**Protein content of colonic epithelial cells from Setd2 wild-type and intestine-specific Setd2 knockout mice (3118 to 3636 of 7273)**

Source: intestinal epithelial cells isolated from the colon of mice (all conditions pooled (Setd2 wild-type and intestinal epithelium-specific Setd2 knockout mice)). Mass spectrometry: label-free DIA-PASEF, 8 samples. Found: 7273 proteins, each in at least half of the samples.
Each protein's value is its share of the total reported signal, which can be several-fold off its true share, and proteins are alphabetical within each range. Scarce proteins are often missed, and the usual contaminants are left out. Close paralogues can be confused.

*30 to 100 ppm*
Conserved oligomeric Golgi complex subunit 4 (Cog4); EARP and GARP complex-interacting protein 1 (Eipr1); FXYD domain-containing ion transport regulator 3 (Fxyd3); Interferon regulatory factor 6 (Irf6); Leucine zipper protein 1 (Luzp1); Nuclear transcription factor Y subunit beta (Nfyb); Prefoldin subunit 2 (Pfdn2); Patatin-like phospholipase domain-containing protein 6 (Pnpla6); Heparan N-sulfatase (Sgsh); Structural maintenance of chromosomes protein 4 (Smc4); Vesicle transport through interaction with t-SNAREs homolog 1A (Vti1a).

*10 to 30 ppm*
RIKEN cDNA 2200002D01 gene (2200002D01Rik); Alpha-1,4-N-acetylglucosaminyltransferase (A4gnt); Alanyl-tRNA editing protein Aarsd1 (Aarsd1); Bile salt export pump (Abcb11); ATP-binding cassette sub-family D member 1 (Abcd1); ATP-binding cassette sub-family F member 3 (Abcf3); BRISC complex subunit Abraxas 2 (Abraxas2); Arf-GAP with coiled-coil, ANK repeat and PH domain-containing protein 2 (Acap2); Beta-actin-like protein 2 (Actbl2); Actin-related protein 10 (Actr10); Double-stranded RNA-specific adenosine deaminase (Adar); tRNA-specific adenosine deaminase 2 (Adat2); Uncharacterized aarF domain-containing protein kinase 5 (Adck5); Adenylate cyclase type 6 (Adcy6).
AFG1-like ATPase (Afg1l); Mitochondrial inner membrane m-AAA protease component AFG3L1 (Afg3l1); Arf-GAP domain and FG repeat-containing protein 1 (Agfg1); S-adenosylhomocysteine hydrolase-like protein 1 (Ahcyl1); Alpha-2-HS-glycoprotein (Ahsg); Aldehyde dehydrogenase, cytosolic 1 (Aldh1a7); Dol-P-Man:Man(5)GlcNAc(2)-PP-Dol alpha-1,3-mannosyltransferase (Alg3); Alpha-1,2-mannosyltransferase ALG9 (Alg9); Alpha-methylacyl-CoA racemase (Amacr); E3 ubiquitin-protein ligase AMFR (Amfr); AMP deaminase 3 (Ampd3); Angiogenin-4 (Ang4); Protein angel homolog 2 (Angel2); Adenine nucleotide translocase lysine N-methyltransferase (Antkmt).
Annexin A6 (Anxa6); Diamine oxidase [copper-containing] (Aoc1); AP-3 complex subunit delta-1 (Ap3d1); Gamma-secretase subunit APH-1A (Aph1a); Beta-2-glycoprotein 1 (Apoh); Rho GTPase-activating protein 17 (Arhgap17); Rho GTPase-activating protein 27 (Arhgap27); Rho GTPase-activating protein 5 (Arhgap5); Rho guanine nucleotide exchange factor 5 (Arhgef5); AT-rich interactive domain-containing protein 1A (Arid1a); Histone chaperone ASF1A (Asf1a); Asporin (Aspn); ATPase family, AAA domain containing 2B (Atad2b); V-type proton ATPase subunit S1 (Atp6ap1).
Renin receptor (Atp6ap2); Probable phospholipid-transporting ATPase IIB (Atp9b); Transcriptional regulator ATRX (Atrx); BRISC and BRCA1-A complex member 2 (Babam2); BPTF-associated chromatin complex component 1 (Bacc1); Branched-chain alpha-ketoacid dehydrogenase kinase (Bckdk); Mitochondrial chaperone BCS1 (Bcs1l); BET1 homolog (Bet1); BET1-like protein (Bet1l); Biogenesis of lysosome-related organelles complex 1 subunit 1 (Bloc1s1); BMS1 homolog, ribosome assembly protein (Yeast) (Bms1); Bisphosphoglycerate mutase (Bpgm); Bromodomain-containing protein 2 (Brd2); Bromodomain-containing protein 7 (Brd7).
BRO1 domain-containing protein BROX (Brox); Butyrophilin-like protein 1 (Btnl1); Bystin (Bysl); Multifunctional protein CAD (Cad); Zinc finger protein castor homolog 1 (Casz1); Coiled-coil domain-containing protein 124 (Ccdc124); Coiled-coil domain-containing protein 22 (Ccdc22); Coiled-coil domain-containing protein 93 (Ccdc93); Copper chaperone for superoxide dismutase (Ccs); CD151 antigen (Cd151); Cyclin-dependent kinase 1 (Cdk1); Cyclin-dependent kinase 11B (Cdk11b); Cyclin-dependent kinase 9 (Cdk9); Homeobox protein CDX-1 (Cdx1).
Homeobox protein CDX-2 (Cdx2); Carboxylesterase 1E (Ces1e); Carboxylic ester hydrolase (Ces2b); Coiled-coil-helix-coiled-coil-helix domain-containing protein 5 (Chchd5); Chromodomain-helicase-DNA-binding protein 7 (Chd7); Chitinase-like protein 3 (Chil3); Cysteine and histidine-rich domain-containing protein 1 (Chordc1); Cytoskeleton-associated protein 5 (Ckap5); Chloride channel accessory 3B (Clca3b); C-type lectin domain family 2 member D (Clec2d); CAP-Gly domain-containing linker protein 1 (Clip1); Methylosome subunit pICln (Clns1a); Clarin-3 (Clrn3); Cytochrome c oxidase assembly factor 5 (Coa5).
Protein cordon-bleu (Cobl); Cordon-bleu protein-like 1 (Cobll1); Conserved oligomeric Golgi complex subunit 2 (Cog2); Conserved oligomeric Golgi complex subunit 6 (Cog6); Conserved oligomeric Golgi complex subunit 7 (Cog7); Conserved oligomeric Golgi complex subunit 8 (Cog8); COP9 signalosome complex subunit 5 (Cops5); COP9 signalosome complex subunit 6 (Cops6); Cytochrome c oxidase assembly protein COX19 (Cox19); Serine/threonine-protein phosphatase CPPED1 (Cpped1); Cleavage and polyadenylation specificity factor subunit 2 (Cpsf2); Crk-like protein (Crkl); Crooked neck-like protein 1 (Crnkl1); Crystallin beta-gamma domain containing 1 (Crybg1).
Quinone oxidoreductase-like protein 1 (Cryzl1); Tyrosine-protein kinase CSK (Csk); Casein kinase II subunit alpha' (Csnk2a2); Cystatin-C (Cst3); RNA polymerase-associated protein CTR9 homolog (Ctr9); CWF19-like protein 2 (Cwf19l2); NADH-cytochrome b5 reductase 1 (Cyb5r1); Cytochrome P450 20A1 (Cyp20a1); unspecific monooxygenase (Cyp2c66); Cytochrome P450 2D26 (Cyp2d26); Uncharacterized protein C6orf47 homolog (D17h6s53e); m7GpppX diphosphatase (Dcps); Dynactin subunit 6 (Dctn6); Epithelial discoidin domain-containing receptor 1 (Ddr1).
Alpha-defensin 24 (Defa24); DENN domain-containing protein 2D (Dennd2d); Density-regulated protein (Denr); Diacylglycerol O-acyltransferase 1 (Dgat1); Deoxyguanosine kinase, mitochondrial (Dguok); Delta(24)-sterol reductase (Dhcr24); Diablo IAP-binding mitochondrial protein (Diablo); Death-inducer obliterator 1 (Dido1); DNA (cytosine-5)-methyltransferase 1 (Dnmt1); DNA (cytosine-5)-methyltransferase 3A (Dnmt3a); Dolichyldiphosphatase 1 (Dolpp1); Dihydropyrimidinase-related protein 3 (Dpysl3); Developmentally-regulated GTP-binding protein 1 (Drg1); Developmentally-regulated GTP-binding protein 2 (Drg2).
Dual specificity protein phosphatase 3 (Dusp3); Nondiscriminating glutamyl-tRNA synthetase EARS2, mitochondrial (Ears2); Probable rRNA-processing protein EBP2 (Ebna1bp2); Enoyl-CoA hydratase domain-containing protein 2, mitochondrial (Echdc2); Enoyl-CoA hydratase domain-containing protein 3, mitochondrial (Echdc3); Evolutionarily conserved signaling intermediate in Toll pathway, mitochondrial (Ecsit); Polycomb protein EED (Eed); Selenocysteine-specific elongation factor (Eefsec); Protein EFR3 homolog A (Efr3a); EH domain-containing protein 2 (Ehd2); Interferon-induced, double-stranded RNA-activated protein kinase (Eif2ak2); Engulfment and cell motility protein 3 (Elmo3); Elongator complex protein 1 (Elp1); Beta-enolase (Eno3).
Ectonucleotide pyrophosphatase/phosphodiesterase family member 1 (Enpp1); Ectonucleoside triphosphate diphosphohydrolase 6 (Entpd6); Mammalian ependymin-related protein 1 (Epdr1); Epsin-1 (Epn1); Epidermal growth factor receptor substrate 15-like 1 (Eps15l1); Receptor tyrosine-protein kinase erbB-3 (Erbb3); Serine/threonine-protein kinase/endoribonuclease IRE1 (Ern1); Transcription factor ETV6 (Etv6); Envoplakin (Evpl); Exocyst complex component 5 (Exoc5); Exocyst complex component 8 (Exoc8); Nuclease EXOG, mitochondrial (Exog); Exosome complex exonuclease RRP42 (Exosc7); Fatty acid-binding protein 5 (Fabp5).
FAS-associated factor 1 (Faf1); Oxaloacetate tautomerase Fahd2a, mitochondrial (Fahd2a); Protein FAM114A2 (Fam114a2); Protein FAM3C (Fam3c); Protein FAM76B (Fam76b); Protein FAM83B (Fam83b); FERM, ARHGEF and pleckstrin domain-containing protein 2 (Farp2); FAT atypical cadherin 1 (Fat1); Filamin-binding LIM protein 1 (Fblim1); Fibulin-5 (Fbln5); F-BAR domain only protein 2 (Fcho2); Fibrinogen alpha chain (Fga); Peptidyl-prolyl cis-trans isomerase FKBP11 (Fkbp11); FK506-binding protein 15 (Fkbp15).
FAD synthase (Flad1); Flotillin-1 (Flot1); Dimethylaniline monooxygenase [N-oxide-forming] 2 (Fmo2); Forkhead box protein K1 (Foxk1); Tyrosine-protein kinase FRK (Frk); N-acetylgalactosamine-6-sulfatase (Galns); Glycine amidinotransferase, mitochondrial (Gatm); ADP-ribosylation factor-binding protein GGA1 (Gga1); Glycerol kinase (Gk); Alpha-galactosidase A (Gla); Glutaminase liver isoform, mitochondrial (Gls2); Glycolipid transfer protein (Gltp); Predicted gene, 56451 (Gm56451); Glia maturation factor beta (Gmfb).
Golgin subfamily A member 4 (Golga4); Golgi SNAP receptor complex member 2 (Gosr2); Gephyrin (Gphn); Protein GPR107 (Gpr107); Protein GPR108 (Gpr108); Golgi pH regulator (Gpr89); Transcription initiation factor IIB (Gtf2b); General transcription factor II-I (Gtf2i); General transcription factor 3C polypeptide 1 (Gtf3c1); Glycogenin-1 (Gyg1); Granzyme A (Gzma); GDH/6PGL endoplasmic bifunctional protein (H6pd); Very-long-chain (3R)-3-hydroxyacyl-CoA dehydratase 2 (Hacd2); Histone acetyltransferase type B catalytic subunit (Hat1).
HIG1 domain family member 2A (Higd2a); 17-beta-hydroxysteroid dehydrogenase 13 (Hsd17b13); 3-keto-steroid reductase/17-beta-hydroxysteroid dehydrogenase 7 (Hsd17b7); Inactive hydroxysteroid dehydrogenase-like protein 1 (Hsdl1); Heat shock 70 kDa protein 14 (Hspa14); Intercellular adhesion molecule 1 (Icam1); Immunoglobulin heavy variable 4-1 (Ighv4-1); Immunoglobulin kappa chain variable 9-124 (Igkv9-124); Immunoglobulin superfamily member 3 (Igsf3); Interferon-inducible GTPase 1 (Iigp1); Interleukin-1 receptor antagonist protein (Il1rn); U3 small nucleolar ribonucleoprotein protein IMP3 (Imp3); Inosine-5'-monophosphate dehydrogenase 1 (Impdh1); Insulin receptor (Insr).
Integrator complex subunit 5 (Ints5); Interleukin-1 receptor-associated kinase 4 (Irak4); Immunity-related GTPase family M protein 2 (Irgm2); Pre-mRNA-splicing factor ISY1 homolog (Isy1); Integrin alpha-V (Itgav); Inter-alpha-trypsin inhibitor heavy chain H5 (Itih5); Intelectin-1a (Itln1); Inositol 1,4,5-trisphosphate-gated calcium channel ITPR2 (Itpr2); Protein ITPRID2 (Itprid2); Intersectin-2 (Itsn2); Tyrosine-protein kinase JAK1 (Jak1); Histone acetyltransferase KAT2B (Kat2b); BTB/POZ domain-containing adapter for CUL3-mediated RhoA degradation protein 3 (Kctd10); Dyslexia-associated protein KIAA0319-like protein (Kiaa0319l).
Kinesin-like protein KIF2A (Kif2a); Kininogen-1 (Kng1); Importin subunit alpha-5 (Kpna1); KRR1 small subunit processome component homolog (Krr1); Kynurenine--oxoglutarate transaminase 3 (Kyat3); Endoribonuclease LACTB2 (Lactb2); LanC-like protein 2 (Lancl2); LIM domain-containing protein 1 (Limd1); Lipase maturation factor 1 (Lmf1); Phosphatidate phosphatase LPIN3 (Lpin3); Lactoperoxidase (Lpo); Leucine-rich repeat-containing protein 47 (Lrrc47); Leucine-rich repeat flightless-interacting protein 1 (Lrrfip1); Latexin (Lxn).
ADP-ribose glycohydrolase MACROD1 (Macrod1); Mitotic spindle assembly checkpoint protein MAD1 (Mad1l1); Mitochondrial assembly of ribosomal large subunit protein 1 (Malsu1); Mitogen-activated protein kinase kinase kinase 5 (Map3k5); Protein max (Max); MAPK regulated corepressor interacting protein 2 (Mcrip2); Malignant T-cell-amplified sequence 1 (Mcts1); NADP-dependent malic enzyme (Me1); Mitochondrial fission factor (Mff); Alpha-1,6-mannosyl-glycoprotein 2-beta-N-acetylglucosaminyltransferase (Mgat2); Alpha-1,3-mannosyl-glycoprotein 4-beta-N-acetylglucosaminyltransferase B (Mgat4b); Proliferation marker protein Ki-67 (Mki67); MOB kinase activator 2 (Mob2); U3 small nucleolar ribonucleoprotein protein MPP10 (Mphosph10).
Myosin phosphatase Rho-interacting protein (Mprip); Methylthioribose-1-phosphate isomerase (Mri1); Large ribosomal subunit protein mL48 (Mrpl48); Large ribosomal subunit protein mL51 (Mrpl51); Male-specific lethal 1 homolog (Msl1); Metastasis-associated protein MTA1 (Mta1); Mitochondrial transcription rescue factor 1 (Mtres1); Multivesicular body subunit 12A (Mvb12a); Diphosphomevalonate decarboxylase (Mvd); N-alpha-acetyltransferase 10 (Naa10); N-alpha-acetyltransferase 50 (Naa50); N-acylethanolamine-hydrolyzing acid amidase (Naaa); Nucleus accumbens-associated protein 1 (Nacc1); Alpha-N-acetylglucosaminidase (Naglu).
Asparaginyl-tRNA synthetase (Nars2); Condensin complex subunit 1 (Ncapd2); Ncbp2 antisense 2 (head to head) (Ncbp2as2); Protein NDRG3 (Ndrg3); Negative elongation factor B (Nelfb); Neudesin (Nenf); Nuclear factor NF-kappa-B p105 subunit (Nfkb1); Nuclear transcription factor, X-box binding-like 1 (Nfxl1); Nuclear transcription factor Y subunit gamma (Nfyc); NIF3-like protein 1 (Nif3l1); 60S ribosome subunit biogenesis protein NIP7 homolog (Nip7); Nucleolar protein 4-like (Nol4l); Nucleolar protein 6 (Nol6); Nuclear protein localization protein 4 homolog (Nploc4).
Nucleoplasmin-3 (Npm3); NudC domain-containing protein 1 (Nudcd1); NudC domain-containing protein 2 (Nudcd2); NudC domain-containing protein 3 (Nudcd3); Uridine diphosphate glucose pyrophosphatase NUDT14 (Nudt14); Tudor-interacting repair regulator protein (Nudt16l1); Diphosphoinositol polyphosphate phosphohydrolase 2 (Nudt4); Nucleoporin NUP188 (Nup188); Nuclear valosin-containing protein-like (Nvl); NTF2-related export protein 1 (Nxt1); 2'-5'-oligoadenylate synthase-like protein 2 (Oasl2); Opioid growth factor receptor (Ogfr); Protein OS-9 (Os9); Oxysterol-binding protein (Osbpl7).
Protein kinase C and casein kinase II substrate protein 3 (Pacsin3); RNA polymerase II-associated factor 1 homolog (Paf1); Platelet-activating factor acetylhydrolase IB subunit alpha2 (Pafah1b2); Poly(A)-specific ribonuclease PARN (Parn); Protein mono-ADP-ribosyltransferase PARP12 (Parp12); Protein mono-ADP-ribosyltransferase PARP14 (Parp14); Protein mono-ADP-ribosyltransferase PARP4 (Parp4); Protein PBDC1 (Pbdc1); Protein polybromo-1 (Pbrm1); Pre-mRNA cleavage complex 2 protein Pcf11 (Pcf11); Protein-L-isoaspartate(D-aspartate) O-methyltransferase (Pcmt1); Proprotein convertase subtilisin/kexin type 5 (Pcsk5); Phosducin-like protein 3 (Pdcl3); cGMP-dependent 3',5'-cyclic phosphodiesterase (Pde2a).
Myomegalin (Pde4dip); PDZ and LIM domain protein 7 (Pdlim7); Pyruvate dehydrogenase phosphatase regulatory subunit, mitochondrial (Pdpr); PDZ domain-containing protein 8 (Pdzd8); PDZK1-interacting protein 1 (Pdzk1ip1); Peflin (Pef1); Peroxisomal membrane protein 11B (Pex11b); Peroxisomal membrane protein PEX16 (Pex16); Peroxisomal biogenesis factor 3 (Pex3); Prefoldin subunit 6 (Pfdn6); Phosphoglycerate kinase 2 (Pgk2); PHD finger protein 6 (Phf6); Phosphatidylinositol 4-kinase type 2-beta (Pi4k2b); Phosphatidylinositol 4-kinase alpha (Pi4ka).
Phosphatidylserine decarboxylase proenzyme, mitochondrial (Pisd); Plakophilin-1 (Pkp1); Group 10 secretory phospholipase A2 (Pla2g10); Polymerase delta-interacting protein 3 (Poldip3); DNA-directed RNA polymerases I and III subunit RPAC1 (Polr1c); DNA-directed RNA polymerase II subunit RPB4 (Polr2d); DNA-directed RNA polymerase II subunit RPB9 (Polr2i); DNA-directed RNA polymerases I, II, and III subunit RPABC5 (Polr2l); Nuclear envelope pore membrane protein POM 121 (Pom121); Phosphopantothenate--cysteine ligase (Ppcs); Protein phosphatase 1B (Ppm1b); Protein phosphatase methylesterase 1 (Ppme1); Protoporphyrinogen oxidase (Ppox); Serine/threonine-protein phosphatase 2A 56 kDa regulatory subunit alpha isoform (Ppp2r5a).
Serine/threonine-protein phosphatase 2A 56 kDa regulatory subunit epsilon isoform (Ppp2r5e); Protein phosphatase 3 catalytic subunit alpha (Ppp3ca); Serine/threonine-protein phosphatase 6 catalytic subunit (Ppp6c); 5'-AMP-activated protein kinase catalytic subunit alpha-2 (Prkaa2); Protein arginine N-methyltransferase 5 (Prmt5); Prominin-1 (Prom1); Serine/threonine-protein kinase PRP4 homolog (Prp4k); Pre-mRNA-splicing factor 38B (Prpf38b); Peroxiredoxin-like 2A (Prxl2a); Prostamide/prostaglandin F synthase (Prxl2b); PC4 and SFRS1-interacting protein (Psip1); Proteasome assembly chaperone 1 (Psmg1); Inactive tyrosine-protein kinase 7 (Ptk7); Tyrosine-protein phosphatase non-receptor type 11 (Ptpn11).
Tyrosine-protein phosphatase non-receptor type 2 (Ptpn2); Tyrosine-protein phosphatase non-receptor type 3 (Ptpn3); Tyrosine-protein phosphatase non-receptor type 6 (Ptpn6); Tyrosine-protein phosphatase non-receptor type 9 (Ptpn9); Receptor-type tyrosine-protein phosphatase F (Ptprf); Pseudouridylate synthase 7 homolog (Pus7); Periodic tryptophan protein 1 homolog (Pwp1); Queuine tRNA-ribosyltransferase catalytic subunit 1 (Qtrt1); Ras-related protein Rab-32 (Rab32); Ras-related protein Rab-4A (Rab4a); Guanine nucleotide exchange factor MSS4 (Rabif); Rab-like protein 3 (Rabl3); RNA-binding protein 15 (Rbm15); RNA binding motif protein 6 (Rbm6).
RNA-binding protein 7 (Rbm7); Retinol dehydrogenase 10 (Rdh10); Receptor expression-enhancing protein 3 (Reep3); Receptor expression-enhancing protein 4 (Reep4); RAB11-binding protein RELCH (Relch); Replication factor C subunit 4 (Rfc4); Chaperone Ric-8A (Ric8a); Ribosomal oxygenase 1 (Riox1); E3 ubiquitin-protein ligase RNF123 (Rnf123); E3 ubiquitin-protein ligase BRE1B (Rnf40); mRNA cap guanine-N(7) methyltransferase (Rnmt); Replication protein A 14 kDa subunit (Rpa3); Regulation of nuclear pre-mRNA domain-containing protein 2 (Rprd2); Ras-related GTP-binding protein A (Rraga).
RUN and FYVE domain-containing protein 1 (Rufy1); Serine--tRNA ligase, mitochondrial (Sars2); Spliceosome associated factor 3, U4/U6 recycling protein (Sart3); Myotubularin-related protein 5 (Sbf1); Protein SCO2 homolog, mitochondrial (Sco2); Syndecan-4 (Sdc4); Syntenin-2 (Sdcbp2); Stromal cell-derived factor 2 (Sdf2); Protein transport protein Sec16A (Sec16a); Protein transport protein Sec24A (Sec24a); Semaphorin-4B (Sema4b); Selenide, water dikinase 2 (Sephs2); Septin-8 (Septin8); Alpha-1-antitrypsin 1-2 (Serpina1b).
Actin-histidine N-methyltransferase (Setd3); Sideroflexin-2 (Sfxn2); SH3 domain-containing protein 21 (Sh3d21); SHC-transforming protein 1 (Shc1); Shootin-1 (Shtn1); NAD-dependent protein deacetylase sirtuin-7 (Sirt7); Solute carrier family 25 member 16 (Slc25a16); Long-chain fatty acid transport protein 2 (Slc27a2); Adenosine 3'-phospho 5'-phosphosulfate transporter 2 (Slc35b3); Nucleotide sugar transporter SLC35D1 (Slc35d1); Zinc transporter ZIP4 (Slc39a4); Ferroportin (Slc40a1); Choline transporter-like protein 2 (Slc44a2); Choline transporter-like protein 3 (Slc44a3).
Sodium-driven chloride bicarbonate exchanger (Slc4a10); Organic solute transporter subunit alpha (Slc51a); High affinity cationic amino acid transporter 1 (Slc7a1); Antileukoproteinase (Slpi); Structural maintenance of chromosomes flexible hinge domain-containing protein 1 (Smchd1); Gene model 561, (NCBI) (Smim26); Survival motor neuron protein (Smn1); Sphingomyelin phosphodiesterase 2 (Smpd2); Sorting nexin-4 (Snx4); Sorting nexin-7 (Snx7); Spastin (Spast); Sphingosine kinase 2 (Sphk2); Protein spinster homolog 1 (Spns1); SPRY domain-containing protein 7 (Spryd7).
Spermidine synthase (Srm); Signal recognition particle 14 kDa protein (Srp14); RNA polymerase II subunit A C-terminal domain phosphatase SSU72 (Ssu72); Beta-galactoside alpha-2,6-sialyltransferase 1 (St6gal1); StAR-related lipid transfer protein 5 (Stard5); Metalloreductase STEAP3 (Steap3); Stimulator of interferon genes protein (Sting1); Serine/threonine-protein kinase 38 (Stk38); STE20/SPS1-related proline-alanine-rich protein kinase (Stk39); Striatin-4 (Strn4); E3 ubiquitin-protein ligase CHIP (Stub1); SUN domain-containing protein 2 (Sun2); Surfeit locus protein 6 (Surf6); Protein SYS1 homolog (Sys1).
Synaptotagmin-like protein 1 (Sytl1); TBC1 domain family member 15 (Tbc1d15); Tubulin-specific chaperone D (Tbcd); V-type proton ATPase subunit a (Tcirg1); Tuftelin-interacting protein 11 (Tfip11); Threonine synthase-like 1 (Thnsl1); THUMP domain-containing protein 1 (Thumpd1); Mitochondrial import inner membrane translocase subunit Tim21 (Timm21); Mitochondrial import inner membrane translocase subunit Tim22 (Timm22); TIP41-like protein (Tiprl); TLC domain-containing protein 3A (Tlcd3a); Toll-like receptor 3 (Tlr3); Translation machinery-associated protein 7 (Tma7); Transmembrane and coiled-coil domain-containing protein 4 (Tmco4).
Transmembrane protein 115 (Tmem115); Protein kish-A (Tmem167a); Mechanosensitive cation channel TMEM63A (Tmem63a); Transmembrane protein with metallophosphoesterase domain (Tmppe); Thymosin beta-10 (Tmsb10); Protein O-mannosyl-transferase TMTC3 (Tmtc3); Thioredoxin-related transmembrane protein 4 (Tmx4); Transportin-3 (Tnpo3); Target of Myb1 membrane trafficking protein (Tom1); TOX high mobility group box family member 4 (Tox4); Thiamine pyrophosphokinase 1 (Tpk1); Tropomyosin beta chain (Tpm2); Trafficking protein particle complex subunit 4 (Trappc4); Tripartite motif-containing protein 26 (Trim26).
Tripartite motif-containing protein 30A (Trim30a); Cdc42-interacting protein 4 (Trip10); trypsin (Try10); Tetratricopeptide repeat protein 19, mitochondrial (Ttc19); Tubulin--tyrosine ligase-like protein 12 (Ttll12); Twinfilin-2 (Twf2); Alpha-taxilin (Txlna); Thioredoxin-interacting protein (Txnip); Thioredoxin-like protein 4A (Txnl4a); NEDD8-activating enzyme E1 catalytic subunit (Uba3); Ubiquitin-associated domain-containing protein 2 (Ubac2); Ubiquitin-conjugating enzyme E2 J1 (Ube2j1); Ubiquilin-2 (Ubqln2); E3 ubiquitin-protein ligase UBR5 (Ubr5).
Ufm1-specific protease 2 (Ufsp2); E3 ubiquitin-protein ligase UHRF2 (Uhrf2); Ubiquinol-cytochrome c reductase complex assembly factor 4 (Uqcc4); 5-hydroxyisourate hydrolase (Urah); Ubiquitin carboxyl-terminal hydrolase 15 (Usp15); Ubiquitin carboxyl-terminal hydrolase 4 (Usp4); Valine--tRNA ligase, mitochondrial (Vars2); Vacuolar protein sorting-associated protein 18 homolog (Vps18); Vacuolar protein sorting-associated protein 28 homolog (Vps28); Vacuolar protein sorting-associated protein 45 (Vps45); Vacuolar protein sorting-associated protein 4A (Vps4a); Vacuolar protein sorting-associated protein 52 homolog (Vps52); Vacuolar protein sorting-associated protein VTA1 homolog (Vta1); WD repeat-containing protein 18 (Wdr18).
WD repeat-containing protein 48 (Wdr48); Pre-mRNA-splicing factor SYF1 (Xab2); Xanthine dehydrogenase/oxidase (Xdh); DNA repair protein XRCC1 (Xrcc1); X-ray repair cross-complementing protein 5 (Xrcc5); 5'-3' exoribonuclease 1 (Xrn1); Tyrosine--tRNA ligase, mitochondrial (Yars2); Transcriptional repressor protein YY1 (Yy1); Zinc finger and BTB domain-containing protein 7A (Zbtb7a); Zinc finger CCCH domain-containing protein 15 (Zc3h15); Zinc finger CCCH domain-containing protein 18 (Zc3h18); Zinc finger C3HC-type protein 1 (Zc3hc1); Zinc finger RNA-binding protein (Zfr); Zinc finger MYND domain-containing protein 11 (Zmynd11).
Zinc finger, MYND-type containing 8 (Zmynd8); Zinc finger protein 22 (Znf22); Zinc finger protein 638 (Znf638); Centromere/kinetochore protein zw10 homolog (Zw10).